Title: Vesicle amine transport 1 (VAT1) in Gallus gallus

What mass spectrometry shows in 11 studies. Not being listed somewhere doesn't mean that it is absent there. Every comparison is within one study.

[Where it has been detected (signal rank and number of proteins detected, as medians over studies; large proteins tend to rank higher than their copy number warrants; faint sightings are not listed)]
- brain | no. 150 of 6300 (1 study)
- bursa of Fabricius (Gallus gallus with Reticuloendotheliosis virus) | no. 470 of 5600 (1 study)
- midbrain | no. 680 of 5800 (1 study)
- chondrogenic micromass culture | no. 1100 of 5900 (1 study)
- liver | no. 960 of 3300 (2 studies, 740 to 1200)
- skeletal muscle | no. 630 of 1000 (1 study)
- embryonic fibroblasts | no. 1300 of 2300 (1 study)
- DT40 cells | no. 2000 of 4100 (1 study)

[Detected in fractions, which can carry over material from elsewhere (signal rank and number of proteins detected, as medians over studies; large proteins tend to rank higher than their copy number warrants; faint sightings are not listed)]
- pectoralis major muscle, sarcoplasmic reticulum | no. 360 of 1700 (1 study)

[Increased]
- day 15 vs day 1 of chondrogenic culture, in chondrogenic micromass cultures from chicken embryonic limb bud chondroprogenitor cells: 2x (n=3)
- day 6 vs day 1 of chondrogenic culture, in chondrogenic micromass cultures from chicken embryonic limb bud chondroprogenitor cells: 3.1x (n=3)

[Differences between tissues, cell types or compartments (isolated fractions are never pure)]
- migrasomes (collagen) vs cell body, in Gallus gallus embryo cells: 1.7x higher (n=3)

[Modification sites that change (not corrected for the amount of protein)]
- S62 phosphorylation (A0A3Q2TVY3): diapause (cold storage at 16 °C for about a week) vs fresh, in chicken embryos (blastoderm): 1.5x higher (n=3)
- S62 phosphorylation (A0A3Q2TVY3): 4 h incubation at 37.8 °C vs diapause, in chicken embryos (blastoderm): 1.5x lower (n=3)